## At5g14600 (S-adenosyl-L-methionine-dependent methyltransferases superfamily protein) in Arabidopsis thaliana [AT5G14600]

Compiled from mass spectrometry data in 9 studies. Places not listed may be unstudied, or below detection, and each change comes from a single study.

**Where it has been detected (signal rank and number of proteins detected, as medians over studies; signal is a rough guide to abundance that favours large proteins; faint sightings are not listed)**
• cultured cells | #1800 of 2800 (1 study)
• seedling | #3300 of 6100 (1 study)
• cell suspension culture | #3100 of 4800 (1 study)
• root | #4300 of 7600 (3 studies, 2400 to 5000)

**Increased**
• phosphate vs phosphate-starved [Arabidopsis thaliana suspension cell cultures]: 1.8-fold (n=4)

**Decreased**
• nitrogen starvation vs control with nitrogen, in atg5 knockout [Arabidopsis thaliana plants]: 2.6-fold (n=4)
• nitrogen starvation vs control with nitrogen, in atg7 knockout [Arabidopsis thaliana plants]: 3.8-fold (n=4)
• nitrogen starvation vs control with nitrogen, in atg8 nine-gene mutant [Arabidopsis thaliana plants]: 2.6-fold (n=4)

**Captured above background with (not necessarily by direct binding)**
• AtGRP7 RNA-bait pull-down vs empty beads [pull-downs with beads from nucleoplasmic protein extract of Arabidopsis thaliana]: 3.4-fold (n=4)
• AtGRP7 RNA bait pull-down vs empty beads [AtGRP7 RNA-bait pull-downs from nuclear protein extract of Arabidopsis thaliana seedlings vs empty-bead pull-downs from nuclear protein extract of Arabidopsis thaliana seedlings]: quantified only in AtGRP7 RNA bait (n=4)